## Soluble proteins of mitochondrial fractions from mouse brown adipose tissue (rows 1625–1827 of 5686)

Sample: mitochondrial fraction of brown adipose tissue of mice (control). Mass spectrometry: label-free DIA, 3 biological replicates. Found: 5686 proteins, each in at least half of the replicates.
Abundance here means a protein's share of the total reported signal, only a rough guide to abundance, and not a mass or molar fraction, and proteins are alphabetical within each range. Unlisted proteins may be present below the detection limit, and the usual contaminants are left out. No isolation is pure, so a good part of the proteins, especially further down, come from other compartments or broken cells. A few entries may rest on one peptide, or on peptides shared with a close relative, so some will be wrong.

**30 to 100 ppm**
- 2310061I04Rik RIKEN cDNA 2310061I04 gene
- Abca9 ATP-binding cassette sub-family A member 9 | annotated in: membrane
- Abcf2 ATP-binding cassette sub-family F member 2
- Ace Angiotensin-converting enzyme | annotated in: cell membrane and cytoplasm
- Acp1 Low molecular weight phosphotyrosine protein phosphatase | annotated in: cytoplasm
- Acsl4 Long-chain-fatty-acid--CoA ligase 4 | annotated in: mitochondrion and peroxisome
- Actg1 Actin, cytoplasmic 2 | annotated in: cytoplasm and cytoskeleton
- Actr3 Actin-related protein 3 | annotated in: cytoplasm and cytoskeleton
- Aga N(4)-(beta-N-acetylglucosaminyl)-L-asparaginase | annotated in: lysosome
- Agl 4-alpha-glucanotransferase
- Ahsg Alpha-2-HS-glycoprotein | annotated in: secreted
- Akr1b1 Aldo-keto reductase family 1 member B1 | annotated in: cytoplasm
- Aldh7a1 Alpha-aminoadipic semialdehyde dehydrogenase | annotated in: cytoplasm and cytosol
- Aloxe3 Hydroperoxide isomerase ALOXE3 | annotated in: cytoplasm
- Ampd3 AMP deaminase
- Ano6 Anoctamin-6 | annotated in: cell membrane
- Ap2a1 AP-2 complex subunit alpha-1 | annotated in: cell membrane and membrane
- Arl15 ADP-ribosylation factor-like protein 15
- Atp2b1 Plasma membrane calcium-transporting ATPase 1 | annotated in: cell membrane and basolateral cell membrane
- Atp2b4 Plasma membrane calcium-transporting ATPase 4 | annotated in: membrane and cell projection
- Atp6v1d V-type proton ATPase subunit D | annotated in: membrane and cytoplasmic vesicle
- B3gat3 Galactosylgalactosylxylosylprotein 3-beta-glucuronosyltransferase 3 | annotated in: Golgi
- Bag6 Large proline-rich protein BAG6 | annotated in: cytoplasm and cytosol
- Bak1 Bcl-2 homologous antagonist/killer | annotated in: mitochondrion
- Bpnt1 3'(2'),5'-bisphosphate nucleotidase 1
- Bri3bp BRI3-binding protein | annotated in: mitochondrion
- C4b Complement C4-B | annotated in: secreted and cell surface
- Capn5 Calpain-5
- Capza2 F-actin-capping protein subunit alpha-2
- Cbr2 Carbonyl reductase [NADPH] 2 | annotated in: mitochondrion
- Ccdc124 Coiled-coil domain-containing protein 124 | annotated in: cytoplasm and cytoskeleton
- Ccdc127 Coiled-coil domain-containing protein 127
- Ccny Cyclin-Y | annotated in: cell membrane
- Cct2 T-complex protein 1 subunit beta | annotated in: cytoplasm
- Cd14 Monocyte differentiation antigen CD14 | annotated in: cell membrane and secreted
- Cd300lg CMRF35-like molecule 9 | annotated in: apical cell membrane and basolateral cell membrane
- Cd44 CD44 antigen | annotated in: cell membrane and cell projection
- Cd47 Leukocyte surface antigen CD47 | annotated in: cell membrane
- Cdnf Cerebral dopamine neurotrophic factor | annotated in: secreted
- Chst15 Carbohydrate sulfotransferase 15 | annotated in: Golgi
- Ckap5 Cytoskeleton-associated protein 5
- Clpb Mitochondrial disaggregase | annotated in: mitochondrion
- Cluh Clustered mitochondria protein homolog
- Cnih4 Protein cornichon homolog 4 | annotated in: membrane and endoplasmic reticulum
- Cnst Consortin | annotated in: cell membrane and Golgi
- Cope Coatomer subunit epsilon | annotated in: cytoplasm and Golgi
- Copg2 Coatomer subunit gamma-2 | annotated in: cytoplasm and cytosol
- Cox19 Cytochrome c oxidase assembly protein COX19 | annotated in: cytoplasm and cytosol
- Crot Peroxisomal carnitine O-octanoyltransferase | annotated in: peroxisome
- Csde1 Cold shock domain-containing protein E1 | annotated in: cytoplasm and stress granule
- Cst3 Cystatin-C | annotated in: secreted
- Ctss Cathepsin S | annotated in: lysosome and secreted
- Cyfip1 Cytoplasmic FMR1-interacting protein 1 | annotated in: cytoplasm and perinuclear region
- Dctn4 Dynactin subunit 4 | annotated in: cytoplasm and cytoskeleton
- Dctn6 Dynactin subunit 6 | annotated in: cytoplasm and cytoskeleton
- Ddx39b Spliceosome RNA helicase Ddx39b | annotated in: nucleus and cytoplasm
- Dnajc3 DnaJ homolog subfamily C member 3 | annotated in: endoplasmic reticulum
- Dync1li2 Cytoplasmic dynein 1 light intermediate chain 2 | annotated in: cytoplasm and cytoskeleton
- Ears2 Nondiscriminating glutamyl-tRNA synthetase EARS2, mitochondrial | annotated in: mitochondrion
- Efnb1 Ephrin-B1 | annotated in: cell membrane and membrane raft
- Efr3a Protein EFR3 homolog A | annotated in: cell membrane and cytoplasm
- Eif3d Eukaryotic translation initiation factor 3 subunit D | annotated in: cytoplasm
- Eif4a1 Eukaryotic initiation factor 4A-I | annotated in: cytoplasm and perinuclear region
- Eif4h Eukaryotic translation initiation factor 4H | annotated in: cytoplasm and perinuclear region
- Elavl1 ELAV-like protein 1 | annotated in: cytoplasm and nucleus
- Emc7 Endoplasmic reticulum membrane protein complex subunit 7 | annotated in: endoplasmic reticulum
- Enpp4 Bis(5'-adenosyl)-triphosphatase enpp4 | annotated in: cell membrane
- Entpd5 Ectonucleoside triphosphate diphosphohydrolase 5 | annotated in: endoplasmic reticulum and secreted
- Ero1a ERO1-like protein alpha | annotated in: endoplasmic reticulum and Golgi
- Flnb Filamin-B | annotated in: cytoplasm and cell cortex
- Flot1 Flotillin-1 | annotated in: cell membrane and endosome
- Fuca2 Plasma alpha-L-fucosidase | annotated in: secreted
- G3bp2 Ras GTPase-activating protein-binding protein 2 | annotated in: cytoplasm and stress granule
- Galc Galactocerebrosidase | annotated in: lysosome
- Gars1 Glycine--tRNA ligase | annotated in: cytoplasm and mitochondrion
- Gde1 Glycerophosphodiester phosphodiesterase 1 | annotated in: cell membrane and cytoplasmic vesicle membrane
- Gdi1 Rab GDP dissociation inhibitor alpha | annotated in: cytoplasm and Golgi
- Glrx2 Glutaredoxin-2, mitochondrial | annotated in: mitochondrion and nucleus
- Glrx3 Glutaredoxin-3 | annotated in: cytoplasm and cytosol
- Gng7 Guanine nucleotide-binding protein G(I)/G(S)/G(O) subunit gamma-7 | annotated in: cell membrane
- Gns N-acetylglucosamine-6-sulfatase | annotated in: lysosome
- Gpld1 Phosphatidylinositol-glycan-specific phospholipase D | annotated in: secreted
- Gstt2 Glutathione S-transferase theta-2 | annotated in: cytoplasm and cytosol
- Gypc Glycophorin-C | annotated in: cell membrane
- H1-4 Histone H1.4 | annotated in: nucleus and chromosome
- H2-Ab1 H-2 class II histocompatibility antigen, A beta chain | annotated in: membrane
- Hcfc1 Host cell factor 1 | annotated in: nucleus and cytoplasm
- Hexb Beta-hexosaminidase subunit beta | annotated in: lysosome and cytoplasmic vesicle
- Hnrnpu Heterogeneous nuclear ribonucleoprotein U | annotated in: nucleus and chromosome
- Hspa12a Heat shock 70 kDa protein 12A | annotated in: cytoplasm and nucleus
- Hspa13 Heat shock 70 kDa protein 13 | annotated in: microsome and endoplasmic reticulum
- Ist1 IST1 homolog | annotated in: cytoplasmic vesicle and cytoplasm
- Itgb5 Integrin beta-5 | annotated in: cell membrane
- Jchain Immunoglobulin J chain | annotated in: secreted
- Kcnq1 Potassium voltage-gated channel subfamily KQT member 1 | annotated in: cell membrane and cytoplasmic vesicle membrane
- Kif21a Kinesin-like protein KIF21A | annotated in: cytoplasm and cytoskeleton
- Kif5b Kinesin-1 heavy chain | annotated in: cytoplasm and cytoskeleton
- Lin7b Protein lin-7 homolog B | annotated in: cell membrane and basolateral cell membrane
- Lyn Tyrosine-protein kinase Lyn | annotated in: cell membrane and nucleus
- Man2b1 Lysosomal alpha-mannosidase | annotated in: lysosome
- Marcks Myristoylated alanine-rich C-kinase substrate | annotated in: cell membrane and cytoplasm
- Mb Myoglobin | annotated in: cytoplasm and sarcoplasm
- Mfn1 Mitofusin-1 | annotated in: mitochondrion
- Mmgt1 ER membrane protein complex subunit 5 | annotated in: endoplasmic reticulum and Golgi
- Mpv17 Mitochondrial inner membrane protein Mpv17 | annotated in: mitochondrion
- Mrpl18 Large ribosomal subunit protein uL18m | annotated in: mitochondrion
- Mrpl3 Large ribosomal subunit protein uL3m | annotated in: mitochondrion
- mt-Co3 Cytochrome c oxidase subunit 3 | annotated in: mitochondrion
- Mtx3 Metaxin
- Mug1 Murinoglobulin-1 | annotated in: secreted
- Myh4 Myosin-4 | annotated in: cytoplasm and myofibril
- Nap1l1 Nucleosome assembly protein 1-like 1 | annotated in: nucleus and cytoplasm
- Niban1 Protein Niban 1 | annotated in: cytoplasm and membrane
- Nit1 Deaminated glutathione amidase | annotated in: mitochondrion and cytoplasm
- Nmi N-myc-interactor | annotated in: cytoplasm and nucleus
- Noa1 Nitric oxide-associated protein 1 | annotated in: mitochondrion
- Nrac Nutritionally-regulated adipose and cardiac-enriched protein | annotated in: cell membrane
- Nudt2 Bis(5'-nucleosyl)-tetraphosphatase [asymmetrical]
- Oxsm 3-oxoacyl-[acyl-carrier-protein] synthase, mitochondrial | annotated in: mitochondrion
- Oxsr1 Serine/threonine-protein kinase OSR1 | annotated in: cytoplasm
- P2rx4 P2X purinoceptor
- Pabpc4 Polyadenylate-binding protein
- Parl Presenilin-associated rhomboid-like protein, mitochondrial | annotated in: mitochondrion and nucleus
- Pdf Peptide deformylase, mitochondrial | annotated in: mitochondrion
- Pdia5 Protein disulfide-isomerase A5 | annotated in: endoplasmic reticulum
- Pecr Peroxisomal trans-2-enoyl-CoA reductase | annotated in: peroxisome
- Pi4k2a Phosphatidylinositol 4-kinase type 2-alpha | annotated in: Golgi and membrane raft
- Pigk GPI-anchor transamidase | annotated in: endoplasmic reticulum
- Plod1 Procollagen-lysine,2-oxoglutarate 5-dioxygenase 1 | annotated in: rough endoplasmic reticulum membrane
- Plpp3 Phospholipid phosphatase 3 | annotated in: cell membrane and basolateral cell membrane
- Prdx4 Peroxiredoxin-4 | annotated in: cytoplasm and endoplasmic reticulum
- Psma7 Proteasome subunit alpha type-7 | annotated in: cytoplasm and nucleus
- Psmb1 Proteasome subunit beta type-1 | annotated in: cytoplasm and nucleus
- Psmc6 26S proteasome regulatory subunit 10B | annotated in: cytoplasm and nucleus
- Psmd11 26S proteasome non-ATPase regulatory subunit 11
- Psmd6 26S proteasome non-ATPase regulatory subunit 6
- Psmd8 26S proteasome non-ATPase regulatory subunit 8
- Ptbp1 Polypyrimidine tract-binding protein 1 | annotated in: nucleus
- Ptcd1 Pentatricopeptide repeat-containing protein 1, mitochondrial | annotated in: mitochondrion
- Ptdss1 Phosphatidylserine synthase 1 | annotated in: endoplasmic reticulum
- Ptpa Serine/threonine-protein phosphatase 2A activator | annotated in: cytoplasm and nucleus
- Purb Transcriptional regulator protein Pur-beta | annotated in: nucleus
- Q0VG49 Uncharacterized protein C15orf61 homolog | annotated in: secreted
- Q8BGK9 Uncharacterized protein C3orf18 homolog | annotated in: membrane
- Q8WUR0 Protein C19orf12 homolog | annotated in: mitochondrion and endoplasmic reticulum
- Rab3gap1 Rab3 GTPase-activating protein catalytic subunit | annotated in: cytoplasm and endoplasmic reticulum
- Rac2 Ras-related C3 botulinum toxin substrate 2 | annotated in: cytoplasm and membrane
- Ralb Ras-related protein Ral-B | annotated in: cell membrane and midbody
- Rars1 Arginine--tRNA ligase, cytoplasmic | annotated in: cytoplasm and cytosol
- Rasip1 Ras-interacting protein 1 | annotated in: cytoplasm and perinuclear region
- Rnh1 Ribonuclease inhibitor | annotated in: cytoplasm and nucleus
- Rps23 Small ribosomal subunit protein uS12 | annotated in: cytoplasm and cytosol
- Rtn1 Reticulon-1 | annotated in: endoplasmic reticulum and Golgi
- Rusf1 RUS family member 1
- S100a1 Protein S100
- Sae1 SUMO-activating enzyme subunit 1 | annotated in: nucleus
- Sec23b Protein transport protein Sec23B | annotated in: cytoplasmic vesicle and copii-coated vesicle membrane
- Sec61a2 Protein transport protein Sec61 subunit alpha isoform 2 | annotated in: endoplasmic reticulum
- Sec61g Protein transport protein Sec61 subunit gamma | annotated in: endoplasmic reticulum
- Serhl Serine hydrolase-like protein | annotated in: cytoplasm and perinuclear region
- Serpinc1 Antithrombin-III | annotated in: secreted and extracellular space
- Serpinf1 Pigment epithelium-derived factor | annotated in: secreted and melanosome
- Sfpq Splicing factor, proline- and glutamine-rich | annotated in: nucleus and cytoplasm
- Sfxn2 Sideroflexin-2 | annotated in: mitochondrion
- Sh3glb2 Endophilin-B2 | annotated in: cytoplasm
- Shmt1 Serine hydroxymethyltransferase, cytosolic | annotated in: cytoplasm
- Skp1 S-phase kinase-associated protein 1
- Slc1a3 Excitatory amino acid transporter 1 | annotated in: cell membrane
- Slc22a3 Solute carrier family 22 member 3 | annotated in: cell membrane and apical cell membrane
- Slc25a44 Solute carrier family 25 member 44
- Sntb2 Beta-2-syntrophin | annotated in: membrane and cytoplasmic vesicle
- Sphk2 Sphingosine kinase 2 | annotated in: lysosome and cytoplasm
- Sri Sorcin | annotated in: cytoplasm and sarcoplasmic reticulum membrane
- Srp14 Signal recognition particle 14 kDa protein | annotated in: cytoplasm
- Srp54c Signal recognition particle 54 kDa protein
- Ssr1 Translocon-associated protein subunit alpha | annotated in: endoplasmic reticulum
- Sts Steryl-sulfatase | annotated in: microsome membrane and endoplasmic reticulum
- Stt3a Dolichyl-diphosphooligosaccharide--protein glycosyltransferase subunit STT3A | annotated in: endoplasmic reticulum
- Sumo2/Sumo3 Small ubiquitin-related modifier 2 | annotated in: nucleus and pml body
- Tapbp Tapasin | annotated in: endoplasmic reticulum
- Tbc1d17 TBC1 domain family member 17 | annotated in: cytoplasmic vesicle and autophagosome
- Tcp1 T-complex protein 1 subunit alpha | annotated in: cytoplasm and cytosol
- Tfb2m Dimethyladenosine transferase 2, mitochondrial | annotated in: mitochondrion
- Tln2 Talin-2
- Tmem106b Transmembrane protein 106B | annotated in: late endosome membrane and lysosome
- Tmem222 Transmembrane protein 222 | annotated in: membrane and cell projection
- Tor1aip1 Torsin-1A-interacting protein 1 | annotated in: nucleus
- Trmt10c tRNA methyltransferase 10 homolog C | annotated in: mitochondrion
- Ttn Titin | annotated in: cytoplasm and nucleus
- Ttr Transthyretin | annotated in: secreted
- Twf1 Twinfilin-1 | annotated in: cytoplasm and cytoskeleton
- Ubap2l Ubiquitin-associated protein 2-like | annotated in: nucleus and chromosome
- Ube2j1 Ubiquitin-conjugating enzyme E2 J1 | annotated in: endoplasmic reticulum
- Ugt1a6b UDP-glucuronosyltransferase
- Uqcc3 Ubiquinol-cytochrome-c reductase complex assembly factor 3 | annotated in: mitochondrion
- Usp5 Ubiquitin carboxyl-terminal hydrolase 5 | annotated in: cytoplasm and stress granule
- Usp8 Ubiquitin carboxyl-terminal hydrolase 8 | annotated in: cytoplasm and nucleus
- Utrn Utrophin
- Vars2 Valine--tRNA ligase, mitochondrial | annotated in: mitochondrion
- Vldlr Very low-density lipoprotein receptor | annotated in: membrane and clathrin-coated pit
- Vps26b Vacuolar protein sorting-associated protein 26B | annotated in: cytoplasm and membrane
- Vps29 Vacuolar protein sorting-associated protein 29 | annotated in: cytoplasm and membrane
- Yes1 Tyrosine-protein kinase Yes | annotated in: cell membrane and cytoplasm